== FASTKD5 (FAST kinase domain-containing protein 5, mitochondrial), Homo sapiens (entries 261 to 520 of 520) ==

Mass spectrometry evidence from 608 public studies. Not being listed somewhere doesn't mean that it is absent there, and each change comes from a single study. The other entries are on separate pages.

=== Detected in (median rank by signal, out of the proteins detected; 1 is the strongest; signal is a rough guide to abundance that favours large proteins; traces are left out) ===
- Ewing sarcoma cells [no. 3800 of 7300 (1 study)]
- RH36 cells [no. 2900 of 4300 (1 study)]
- T-ALL cells [no. 3900 of 7500 (1 study)]
- Flp-In T-REx 293 cells [no. 4100 of 8300 (1 study)]
- iPSC-derived microglia [no. 3700 of 6700 (2 studies, 3600 to 3700)]
- Jurkat cells [no. 3900 of 7600 (6 studies, 1400 to 5000)]
- peripheral blood mononuclear cells [no. 3500 of 6100 (2 studies, 3300 to 3700)]
- iPSC-derived macrophages [no. 3800 of 7200 (2 studies, 2400 to 5300)]
- KG-1 cells [no. 3500 of 6000 (1 study)]
- LP-1 cells [no. 4100 of 8100 (1 study)]
- colon goblet cells [no. 3700 of 6800 (1 study)]
- OCI-Ly1 cells [no. 4000 of 7900 (1 study)]
- A549-ACE2 cells [no. 3500 of 6000 (2 studies, 3200 to 3800)]
- IGROV1 cells [no. 3300 of 5200 (1 study)]
- MV4-11 cells [no. 3700 of 6700 (5 studies, 3000 to 3800)]
- KM12C cells [no. 3800 of 6800 (1 study)]
- coronary artery endothelial cells [no. 3200 of 4800 (1 study)]
- neural stem cells [no. 4200 of 8400 (2 studies, 3000 to 5400)]
- A549-ACE2 cells (Homo sapiens with Severe acute respiratory syndrome coronavirus 2) [no. 3600 of 6000 (2 studies, 3100 to 4000)]
- DAOY cells [no. 3800 of 7000 (1 study)]
- OCI-AML3 cells [no. 3300 of 5200 (2 studies, 2800 to 3800)]
- MCF7 and T47D cells [no. 4000 of 7400 (1 study)]
- MAST109 cells [no. 4300 of 8700 (1 study)]
- OPM-2 cells [no. 4200 of 8100 (1 study)]
- BLM cells [no. 4100 of 7700 (1 study)]
- jejunal enteroids [no. 3800 of 6700 (1 study)]
- CD8+ CAR-T cells [no. 3700 of 6400 (1 study)]
- PLB-985 cells [no. 3600 of 5900 (1 study)]
- Mast97 cells [no. 4300 of 8700 (1 study)]
- EOL-1 cells [no. 3600 of 5900 (1 study)]
- SK-N-BE(2)-C cells [no. 3200 of 4700 (1 study)]
- ARPE-19 cells [no. 4200 of 8300 (1 study)]
- placenta barrier model [no. 3900 of 7000 (1 study)]
- pericytes [no. 3800 of 6500 (1 study)]
- myocardium [no. 3600 of 6000 (1 study)]
- SD-1 cells [no. 3500 of 5700 (1 study)]
- THP-1 cells [no. 3700 of 6100 (6 studies, 2400 to 3900)]
- iPSC-derived cortical neurons [no. 3200 of 4600 (1 study)]
- umbilical vein endothelial cells [no. 3800 of 6500 (1 study)]
- HUVEC [no. 4100 of 7500 (4 studies, 3700 to 5000)]
- endothelial colony forming cells [no. 4300 of 8300 (1 study)]
- colorectal tumor [no. 4300 of 8000 (2 studies, 3800 to 4700)]
- H441 cells [no. 4200 of 7700 (2 studies)]
- colon [no. 3600 of 5600 (2 studies, 2400 to 4800)]
- N/TERT keratinocytes [no. 3300 of 4700 (1 study)]
- PL-21 cells [no. 3600 of 5700 (1 study)]
- anterior lens capsule [no. 3600 of 5500 (1 study)]
- HEL cells [no. 3600 of 5500 (1 study)]
- A549 cells (Homo sapiens with Influenza B virus) [no. 3500 of 5300 (1 study)]
- osteosarcoma cells [no. 4100 of 7100 (1 study)]
- skin tumor [no. 3900 of 6500 (1 study)]
- peripheral blood leukemia cells [no. 3700 of 5700 (2 studies)]
- aortic endothelial cells [no. 4500 of 8600 (1 study)]
- MelJuSo cells [no. 4000 of 6700 (1 study)]
- colorectal cancer organoids [no. 3900 of 6200 (1 study)]
- lung endothelial cells [no. 4500 of 8500 (1 study)]
- blastocyst [no. 3700 of 5800 (1 study)]
- Ewing sarcoma xenograft tumors (Homo sapiens with Mus musculus) [no. 3700 of 5600 (1 study)]
- AC16 cells [no. 4000 of 6500 (2 studies, 3900 to 4000)]
- NB4 cells [no. 3800 of 6000 (1 study)]
- RS4;11 cells [no. 3800 of 5800 (1 study)]
- pericytes (Homo sapiens with Severe acute respiratory syndrome coronavirus 2) [no. 4000 of 6500 (1 study)]
- hTERT RPE-1 cells [no. 4200 of 7100 (1 study)]
- iPSC-derived cardiac cells [no. 4100 of 6800 (1 study)]
- fibroblasts [no. 4300 of 7300 (3 studies, 3300 to 4300)]
- fibroblasts (Homo sapiens with Murine respirovirus) [no. 4300 of 7300 (1 study)]
- pericytes (Homo sapiens with Human immunodeficiency virus 1 with Severe acute respiratory syndrome coronavirus 2) [no. 4100 of 6500 (1 study)]
- A375R cells [no. 3800 of 5600 (1 study)]
- iPSC-derived neuronal cells [no. 4400 of 7600 (1 study)]
- jejunal enterocytes [no. 4000 of 6200 (1 study)]
- brain endothelial cells [no. 4700 of 8500 (1 study)]
- bone marrow mesenchymal stem cells [no. 4200 of 7100 (1 study)]
- KM12SM cells [no. 4100 of 6700 (1 study)]
- THP-1 macrophages [no. 3800 of 5600 (3 studies, 3700 to 4900)]
- A549-ACE2 cells (Homo sapiens with Severe acute respiratory syndrome-related coronavirus) [no. 3900 of 5700 (1 study)]
- HEL92.1.7 cells [no. 3900 of 5800 (1 study)]
- MM6 cells [no. 3900 of 5900 (1 study)]
- astrocytes [no. 3800 of 5600 (1 study)]
- MRC-5 cells (Homo sapiens with Simian adenovirus Y25 with Severe acute respiratory syndrome coronavirus 2) [no. 4000 of 5900 (1 study)]
- iPSC-derived endothelial cells [no. 4200 of 6700 (1 study)]
- iPSC-derived neural cells [no. 4700 of 8300 (1 study)]
- ovarian clear cell carcinoma cells [no. 4000 of 6100 (1 study)]
- cardiac endothelial cells [no. 4700 of 8400 (1 study)]
- astrocytes (Homo sapiens with Human immunodeficiency virus 1 with Severe acute respiratory syndrome coronavirus 2) [no. 3900 of 5600 (1 study)]
- lung tumor [no. 4300 of 6800 (2 studies, 3900 to 4600)]
- cancer-associated fibroblasts [no. 4300 of 6700 (2 studies, 4100 to 4400)]
- kidney endothelial cells [no. 4800 of 8500 (1 study)]
- Hs 578T cells [no. 4000 of 5800 (1 study)]
- HT-29 cells [no. 4800 of 8300 (4 studies, 3700 to 6300)]
- medulloblastoma [no. 4800 of 8200 (1 study)]
- blood outgrowth endothelial cells [no. 4800 of 8300 (1 study)]
- LPS141 cells [no. 4800 of 8200 (1 study)]
- medulloblastoma tumor [no. 4800 of 8300 (1 study)]
- lung [no. 5300 of 9800 (2 studies, 3100 to 7400)]
- prefrontal cortex [no. 4900 of 8500 (1 study)]
- liver endothelial cells [no. 4900 of 8400 (1 study)]
- Mono-Mac-6 cells [no. 4200 of 6000 (1 study)]
- IMR-90 cells [no. 4700 of 7500 (1 study)]
- jejunal mucosa [no. 4300 of 6400 (1 study)]
- ovarian tumor [no. 4900 of 8100 (2 studies, 4700 to 5100)]
- skin organoid epidermis [no. 4600 of 7100 (1 study)]
- A-498 cells [no. 4700 of 7400 (1 study)]
- white matter [no. 4500 of 6900 (1 study)]
- microglia [no. 4700 of 7200 (1 study)]
- adrenal gland [no. 4400 of 6300 (1 study)]
- pancreatic neuroendocrine neoplasm [no. 4600 of 7000 (1 study)]
- NCI-H1568 cells [no. 4700 of 7200 (1 study)]
- Ishikawa cells [no. 4600 of 6800 (1 study)]
- HFFF-TERT fibroblasts [no. 4700 of 7000 (1 study)]
- HFFF-TERT fibroblasts (Homo sapiens with Vaccinia virus) [no. 4800 of 7200 (1 study)]
- fibroblasts (Homo sapiens with human cytomegalovirus) [no. 4600 of 6600 (1 study)]
- liver metastasis [no. 4800 of 7000 (1 study)]
- NCI-H2030 cells [no. 5100 of 7900 (1 study)]
- THP-1 macrophages (Homo sapiens with Vaccinia virus) [no. 4800 of 7200 (1 study)]
- osteoblasts [no. 4800 of 7100 (1 study)]
- leukemic stem/progenitor cells [no. 5200 of 7800 (1 study)]
- breast [no. 5100 of 7300 (1 study)]
- lentoid bodies [no. 5900 of 8700 (1 study)]
- mobilized peripheral blood CD34+ cells [no. 5800 of 8300 (1 study)]
- head and neck squamous cell carcinoma tumor [no. 6300 of 9200 (1 study)]

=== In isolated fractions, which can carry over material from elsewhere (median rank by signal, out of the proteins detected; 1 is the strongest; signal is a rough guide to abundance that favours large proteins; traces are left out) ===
- SH-SY5Y cells, cell surface [no. 34 of 2300 (1 study)]
- PC-3 cells, membranes [no. 450 of 4600 (1 study)]
- SHEP21N cells, membranes [no. 420 of 3200 (1 study)]
- HEK293F cells, sucrose cushion pellet [no. 340 of 2000 (1 study)]
- SH-SY5Y cells, mitochondria [no. 500 of 3000 (1 study)]
- HEK293 cells, mitochondria [no. 550 of 2700 (6 studies, 290 to 1200)]
- HEK293F cells, cytosol [no. 590 of 2900 (1 study)]
- U2OS cells, mitochondria [no. 510 of 2100 (1 study)]
- K562 cells, mitochondria [no. 640 of 3100 (1 study)]
- HEK293 cells, polysome fractions 9-10 [no. 610 of 2900 (1 study)]
- AMO-1 cells, cell surface [no. 820 of 3300 (1 study)]
- LAPC-4 cells, extracellular vesicles [no. 1100 of 5600 (1 study)]

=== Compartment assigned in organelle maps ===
- mitochondrion [U2OS cells, NCI-H1975 cells, NCI-H2009 cells, NCI-H727 cells, Flp-In 293 cells, MRC-5 cells, fibroblasts, liver, HEK293 cells, SGBS adipocytes, THP-1 cells, iNeurons, A549 cells]

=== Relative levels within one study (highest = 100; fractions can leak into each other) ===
- biliary tract cancer cell lines 100, thyroid cancer cells 57, liver cancer cell lines 44, upper aerodigestive tract cancer cell lines 43, down to bone cancer cell lines 21
- SK-BR-3 cells 100, HCC1954 cells 72, HCC1569 cells 68, HCC1187 cells 68, down to HCC70 cells 44
- HCC2157 cells 100, SUM185PE cells 55, BT-549 cells 48, MDA-MB-468 cells 45, down to HCC1937 cells 36
- induced pluripotent stem cells 100, embryoid bodies 83, foreskin fibroblasts 55
- RKO cells 100, induced pluripotent stem cells 43, HT-29 cells 36
- HL-60 cells 100, SIG-M5 cells 79, UT-7 cells 65, MOLM-13 cells 64, down to MM1 cells 20
- SK-MEL-3 cells 100, SH-4 cells 82, G-361 cells 53, A375 cells 38, down to RPMI-7951 cells 19
- KYSE-270 cells 100, TT cells 37, COR-L24 cells 27, SU.86.86 cells 24
- HepG2 cells 100, HuH-6 cells 86, HuH-1 cells 66, PLC/PRF/5 cells 47, down to SNU-387 cells 15
- SK-MEL-2 cells 100, NCI-H1975 cells 68, SK-MEL-147 cells 67, K562 cells 52, down to NCI-H2030 cells 22
- MIA PaCa-2 cells 100, AsPC-1 cells 49, Panc 10.05 cells 41, SW1990 cells 33, down to HPAC cells 19
- HepG2 cells 100, RKO cells 79, K562 cells 29, LNCaP cells 20, down to Jurkat cells 4
- HepG2 cells 100, Huh-6 cells 86, HuH-1 cells 66, PLC/PRF/5 cells 47, down to SNU-387 cells 14
- fractions of neural stem cells: cytosol 100, whole 81, nucleus 32
- fractions of HEK293T cells: whole 100, REEP5-positive ER membrane vesicles 38, microsomes 28
- fractions of MDA-MB-231 cells: motile vesicles 100, blebbisomes 45, large extracellular vesicles 22, small extracellular vesicles 6

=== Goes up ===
- NS1 G184R vs NS1 G184 virus (S103/I106 background) — human A549 cells — 1.8x (n=6)
- NS1 G184R vs NS1 G184 virus (F103/M106 background) — human A549 cells — 2x (n=6)
- dexamethasone (1 µM, 48 h) vs untreated — human A549 lung adenocarcinoma cells — 1.7x (n=4)
- EBV infection (2 days) vs uninfected — primary B cells isolated from human peripheral blood and cultured — 1.5x (n=3)
- EBV infection (4 days) vs uninfected — primary B cells isolated from human peripheral blood and cultured — 2x (n=3)
- EBV infection (7 days) vs uninfected — primary B cells isolated from human peripheral blood and cultured — 1.9x (n=3)
- EBV infection (14 days) vs uninfected — primary B cells isolated from human peripheral blood and cultured — 1.9x (n=3)
- EBV infection (28 days) vs uninfected — primary B cells isolated from human peripheral blood and cultured — 1.8x (n=3)
- STM METTL3 inhibitor vs DMSO — cultured human cells — 1.5x (n=4)
- iPSC 201B7 vs parental dermal fibroblasts — human induced pluripotent stem cells 201B7 vs human dermal fibroblasts HDF1388 in culture — 2x (n=3)
- day 4 of differentiation vs day 0 iPSCs — human Ff-I01 iPSCs differentiated into hepatocyte-like cells in 2D culture — 1.5x (n=2)
- day 7 of differentiation vs day 0 iPSCs — human Ff-I01 iPSCs differentiated into hepatocyte-like cells in 2D culture — 1.6x (n=3)
- day 13 of differentiation vs day 0 iPSCs — human Ff-I01 iPSCs differentiated into hepatocyte-like cells in 2D culture — 1.5x (n=3)
- day 17 of differentiation vs day 0 iPSCs — human Ff-I01 iPSCs differentiated into hepatocyte-like cells in 2D culture — 2.6x (n=2)
- day 21 of differentiation vs day 0 iPSCs — human Ff-I01 iPSCs differentiated into hepatocyte-like cells in 2D culture — 1.9x (n=3)
- PMA vs untreated, in SNORD91A-inactivated cells — human K562 cells with SNORD91A gene inactivated — 1.7x (n=4)
- imatinib-resistant ImR vs parental K562, both drug-free — human K562 chronic myeloid leukemia cells and their imatinib-resistant derivative ImR — 1.8x (n=4)
- aortic valve stenosis vs mitral valve regurgitation — left ventricular myocardial tissue of human adults — 2.3x (n=17)
- hepatocellular carcinoma tumor vs adjacent non-tumor tissue — liver tissue from patients with hepatocellular carcinoma — 2x (n=124)
- IGF1 supplementation vs none, day 10 of differentiation — primary human myotubes differentiated in culture from skeletal muscle myoblasts in serum-free medium — quantified only in +IGF1 day 10 (n=4)
- 5 uM brequinar (24 h) vs DMSO — human PaTu-8988T pancreatic cancer cells — 1.6x (n=3)
- rosiglitazone vs DMSO (8 days) — in vitro differentiated human SGBS adipocytes — 1.5x (n=3)
- SW620 vs SW480 cells — human SW620 colorectal adenocarcinoma cells vs human SW480 colorectal adenocarcinoma cells — 1.5x (n=3)
- day 60 vs day 40 — intact dorsal forebrain-enriched telencephalic organoids grown from human H9 embryonic stem cells — 1.4x (n=3)
- CPSF6 knockdown vs non-silencing control, both at 39 °C — human U-2 OS osteosarcoma cells — quantified only in CPSF6 KD 39 °C (n=4)
- TBXT-inhibiting DARPin D4 vs control DARPin E3_5, both with non-targeting sgRNA — human UM-Chor1 chordoma cells expressing Cas9 — 1.6x (n=3)

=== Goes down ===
- PeS-9 (4 µM, 48 h) vs DMSO vehicle — human 22Rv1 prostate cancer cells — 2.1x (n=3)
- 100 µM morphine (24 h) vs untreated — primary human brain microvascular endothelial cells grown in culture — 1.9x (n=3)
- BT-549 triple-negative breast cancer cells vs non-tumorigenic MCF-10A cells — human BT-549 breast cancer cells vs human MCF-10A breast epithelial cells — 1.5x (n=9)
- day 25 vs day 0 of differentiation — human cerebral organoids derived from stem cells — 1.7x (n=4)
- day 43 vs day 0 of differentiation — human cerebral organoids derived from stem cells — 1.9x (n=4)
- day 70 vs day 0 of differentiation — human cerebral organoids derived from stem cells — 2x (n=4)
- day 120 vs day 0 of differentiation — human cerebral organoids derived from stem cells — 2.2x (n=4)
- cysteine vs untreated — human cultured cells — 2.7x (n=3)
- GC7 vs untreated — human DU145 prostate cancer cells — 2.5x (n=3)
- embryoid body differentiation vs undifferentiated stem cells — embryoid bodies differentiated from human HS980 embryonic stem cells vs human HS980 embryonic stem cells — 1.5x (n=3)
- MFN2 knockout vs wild type — human HEK293 cells — 1.5x (n=5)
- COX6B1 knockout vs wild type — human HEK293 cells — 2.5x (n=3)
- ATP5F1B knockout vs wild type — human HEK293 cells — 2.1x (n=3)
- SDHA knockout vs control — human HEK293 cells — 1.6x (n=3)
- doxycycline-induced SPG7 E409Q vs uninduced (DMSO) — human HEK cells with inducible His-tagged SPG7 — 1.9x (n=5)
- chronic heat stress 39 °C for 1 day vs 37 °C, Hsp90α knockout — human HEK293T cells — 1.6x (n=3)
- chronic heat stress 39 °C for 4 days vs 37 °C, Hsp90α knockout — human HEK293T cells — 2x (n=3)
- chronic heat stress 39 °C for 1 day vs 37 °C, Hsp90β knockout — human HEK293T cells — 1.6x (n=3)
- chronic heat stress 39 °C for 4 days vs 37 °C, Hsp90β knockout — human HEK293T cells — 2.2x (n=3)
- elesclomol with CuCl2 vs vehicle (DMSO) — human HT-1080 fibrosarcoma cells — 1.4x (n=3)
- induced hepatocytes vs iPSCs, both control — induced hepatocytes differentiated from human iPSCs in culture vs human induced pluripotent stem cells — 1.6x (n=5)
- day 4 vs day 0 of neuronal differentiation — H9 human embryonic stem cells differentiating into induced neurons by NGN2 induction — 1.6x (n=2)
- day 6 vs day 0 of neuronal differentiation — H9 human embryonic stem cells differentiating into induced neurons by NGN2 induction — 1.8x (n=2)
- day 8 vs day 0 of neuronal differentiation — H9 human embryonic stem cells differentiating into induced neurons by NGN2 induction — 2.1x (n=2)
- day 10 vs day 0 of neuronal differentiation — H9 human embryonic stem cells differentiating into induced neurons by NGN2 induction — 2x (n=2)
- day 12 vs day 0 of neuronal differentiation — H9 human embryonic stem cells differentiating into induced neurons by NGN2 induction — 2.1x (n=2)
- iPSC-derived endothelial cells (day 21) vs undifferentiated iPSCs — human iPSC-derived endothelial cells vs human induced pluripotent stem cells — 2x (n=3)
- day 28 of neuronal differentiation vs undifferentiated iPSCs — human KOLF2.1J iPSCs differentiated into neurons in culture — 1.5x (n=5)
- MYLIP knockdown vs non-targeting control — lysosomes isolated by Lyso-IP from human K562 CRISPRi cells (total lysosomal extract) — 1.5x (n=3)
- TGF-β1 (10 days) vs untreated — human MCF10A cells — 1.3x (n=2)
- TR-57 (150 nM, 48 h) vs DMSO vehicle — human MDA-MB-231 triple-negative breast cancer cells — quantified only in DMSO control (n=11)
- MDA-MB-231 triple-negative breast cancer cells vs non-tumorigenic MCF-10A cells — human MDA-MB-231 breast cancer cells vs human MCF-10A breast epithelial cells — 3.2x (n=9)
- doxycycline-induced CDS2 knockout vs DMSO vehicle — human MP41 uveal melanoma cells expressing Cas9 with a doxycycline-inducible CDS2 sgRNA — 1.4x (n=3)
- pancreatoblastoma vs acinar cell carcinoma — formalin-fixed paraffin-embedded pancreas tissue from people — quantified only in acinar carcinoma (n=10)
- 5 uM brequinar (7 days) vs DMSO — human PaTu-8902 pancreatic cancer cells — 1.5x (n=3)
- diclofenac (6 h) vs untreated — primary human hepatocytes in culture — 2.1x (n=3)
- interleukin-6 plus diclofenac vs interleukin-6 alone (6 h) — primary human hepatocytes in culture — 2x (n=3)
- day 3 vs day 0 of neuronal induction, 2D culture — human ReNcell neural stem cells differentiated into neurons — 1.7x (n=2)
- day 8 vs day 0 of neuronal induction, 2D culture — human ReNcell neural stem cells differentiated into neurons — 2.2x (n=2)
- day 18 vs day 0 of neuronal induction, 2D culture — human ReNcell neural stem cells differentiated into neurons — 1.9x (n=2)
- day 3 vs day 0 of neuronal induction, 3D culture — human ReNcell neural stem cells differentiated into neurons — 1.4x (n=2); this study has 2 more such comparisons
- 10 µM TBBPA vs DMSO (8 days) — in vitro differentiated human SGBS adipocytes — 1.9x (n=4)
- retinoic acid (7 days) vs vehicle — human SH-SY5Y neuroblastoma cells — quantified only in vehicle 7 d (n=3)
- 8 days vs 0 min of differentiation — human pluripotent stem cells differentiating into cerebral organoids — 1.3x (n=4)
- MZ1-resistant vs parental — human SUM159 breast cancer cells — 1.6x (n=4)

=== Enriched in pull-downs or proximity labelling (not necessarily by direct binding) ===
- FLAG-SPSB1 pull-down vs empty vector pull-down — anti-FLAG pull-downs from human 293FT cells — 14x (n=4)
- FLAG-RSK3 pull-down vs empty FLAG vector pull-down — anti-FLAG pull-downs from human 293GP cells — quantified only in FLAG-RSK3 (n=3)
- 3xFLAG-AMBRA1 pull-down vs 3xFLAG alone, both with pevonedistat — anti-FLAG pull-downs from human BT-12 atypical teratoid rhabdoid tumor cells — 2.8x (n=5)
- 3xFLAG-AMBRA1 pull-down vs 3xFLAG alone — anti-FLAG pull-downs from human BT-16 atypical teratoid rhabdoid tumor cells — quantified only in BT16 AMBRA1 (n=5)
- 3xFLAG-AMBRA1 pull-down vs 3xFLAG alone, both with pevonedistat — anti-FLAG pull-downs from human BT-16 atypical teratoid rhabdoid tumor cells — 2.7x (n=5)
- 3xFLAG-AMBRA1 pull-down vs 3xFLAG alone, both with pevonedistat — anti-FLAG pull-downs from human CHLA-06 atypical teratoid rhabdoid tumor cells — 2x (n=5)
- RP11-433J24.5 microprotein pull-down vs FLAG control — anti-FLAG pull-downs from human cells expressing FLAG-tagged constructs — quantified only in RP11-433J24.5 bait (n=3)
- EZH2 pull-down vs IgG control — anti-EZH2 pull-downs from human DIPG007 diffuse midline glioma cells vs anti-IgG control pull-downs from human DIPG007 diffuse midline glioma cells — 2.9x (n=3)
- UV crosslinked vs non-crosslinked — poly(A) RNA-bound proteins from mitochondria isolated from 4-thiouridine-labelled human HEK293e cells — 9x (n=6)
- GFP-METTL9 pull-down vs GFP alone — GFP-Trap pull-downs from human HEK-293 T-REx Flp-In cells — quantified only in GFP-METTL9 (n=3)
- wild-type GCase pull-down vs empty vector control — anti-FLAG pull-downs from human Flp-In T-REx HEK293 cells inducibly expressing V5-FLAG-tagged GCase or empty vector — 4.2x (n=2)
- E326K GCase pull-down vs empty vector control — anti-FLAG pull-downs from human Flp-In T-REx HEK293 cells inducibly expressing V5-FLAG-tagged GCase or empty vector — 3.9x (n=2)
- L444P GCase pull-down vs empty vector control — anti-FLAG pull-downs from human Flp-In T-REx HEK293 cells inducibly expressing V5-FLAG-tagged GCase or empty vector — 3.6x (n=2)
- SLC12A6 pull-down vs GFP-SH control pull-down — Strep-Tactin pull-downs from human HEK293 cells with doxycycline-induced tagged protein expression — 3.7x (n=2)
- MTS-APEX2 labelling pull-down vs negative control — streptavidin pull-downs of biotin-labelled proteins from human HEK293 cells expressing mitochondrial matrix-targeted APEX2 — quantified only in MTS-APEX2 (n=3)
- AMP-Rlig1 pull-down vs bead control, unstressed cells — pull-downs with recombinant AMP-Rlig1 from lysates of human HEK293 Rlig1-knockout cells vs pull-downs with beads alone from lysates of human HEK293 Rlig1-knockout cells — 6.6x (n=3)
- PKA C alpha W197R pull-down vs negative control — anti-FLAG pull-downs from human HEK293 cells — quantified only in PKA Ca W197R (n=2)
- BirA*-LSD1 pull-down vs BirA*-NLS — streptavidin pull-downs from human HEK293T cells transiently expressing BirA* fusion proteins — quantified only in LSD1 bait (n=3)
- biotinylated glycoproteins vs non-biotinylated background, parental cells — cell surface of human 293T cells — 67x (n=4)
- E6AP-Ub conjugate pull-down vs ubiquitin bait pull-down — Strep-Tactin XT pull-downs from human HEK293T cell lysate — quantified only in E6AP-Ub bait (n=3)
- NUDT5-3xFlag pull-down vs untagged control pull-down — anti-FLAG pull-downs from human HEK293T cells — 3.7x (n=3, technical repeats)
- NUDT5 Y74F-3xFlag pull-down vs untagged control pull-down — anti-FLAG pull-downs from human HEK293T cells — 3.5x (n=3, technical repeats)
- ATG7(2) pull-down vs empty vector pull-down — anti-FLAG pull-downs from human Huh7 cells — 2.8x (n=3)
- ATG7(2) pull-down vs uninduced control pull-down — anti-FLAG pull-downs from human Huh7 cells — 2.2x (n=3)
- HSP27 immunoprecipitation vs beads-only control — anti-HSP27 immunoprecipitations from human PC-3 prostate cancer cells — 3.5x (n=3)
- miniTurbo-mCherry-p62 proximity labelling vs mCherry-p62 without miniTurbo — streptavidin pull-downs of biotinylated proteins from human RPE1 cells stably expressing mCherry-p62 — 3x (n=4)
- SLAP-Flag pull-down vs control pull-down — anti-Flag pull-downs from human SW620 colorectal cancer cells — 4.5x (n=3)

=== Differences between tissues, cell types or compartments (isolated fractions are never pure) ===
- membrane/organelle fraction vs cytosol, resting cells — Homo sapiens CD4+ T cells — 6.3x higher (n=3)
- fibroblasts vs iPSCs — Homo sapiens — 1.8x lower (n=3)
- foreskin fibroblasts vs HS980 embryonic stem cells — Homo sapiens — 1.6x lower (n=3)
- HCT116 vs HCT15 cells, both with BSA vehicle — Homo sapiens — 2.5x lower (n=6)
- microsomes vs cell lysate — human HEK293T cells expressing cleavable epitope-tagged REEP5 — 3.6x lower (n=3)
- HepG2 cells vs PH5CH hepatocytes — Homo sapiens — 2.5x higher (n=3)
- HLE cells vs PH5CH hepatocytes — Homo sapiens — 1.6x lower (n=3)
- HUVECs vs iPSCs — Homo sapiens — 2.1x lower (n=3)
- MoVes vs small EVs — extracellular vesicles from human MDA-MB-231 breast cancer cells — 15x higher (n=3)
- nucleus vs whole cell input — human neural stem cells — 2.6x lower (n=4)
- nucleus vs cytosol — human neural stem cells — 3.2x lower (n=4)
- RKO cells vs iPSCs — Homo sapiens — 2.3x higher (n=3)
- whole adipose tissue vs stromal vascular fraction — Homo sapiens — 7.9x higher (n=7)